## Pex19 Peroxin-19 in Drosophila melanogaster [Q8IP97]

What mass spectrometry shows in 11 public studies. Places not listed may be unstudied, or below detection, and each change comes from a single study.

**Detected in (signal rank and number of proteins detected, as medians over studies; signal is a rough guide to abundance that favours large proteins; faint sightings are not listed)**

- prepupa [no. 1300 of 6900 (1 study)]
- S2R+ cells [no. 1100 of 4200 (1 study)]
- testis [no. 1600 of 5700 (1 study)]
- S2 cells (Drosophila melanogaster with Cricket paralysis virus) [no. 820 of 1400 (1 study)]
- embryo [no. 920 of 1600 (1 study)]
- larva [no. 1700 of 5100 (2 studies, 1400 to 2000)]
- S2 cells [no. 930 of 1400 (1 study)]
- midgut [no. 1300 of 2400 (1 study)]
- head [no. 1800 of 4600 (2 studies, 1600 to 2000)]
- flight muscle [no. 1400 of 2200 (1 study)]

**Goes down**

- Fl(2)d knockdown vs lacZ control knockdown [Drosophila S2R+ cells]: 2.5× (n=4)

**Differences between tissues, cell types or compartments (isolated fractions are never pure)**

- jump muscle vs flight muscle [Drosophila melanogaster]: 3.3× lower (n=2)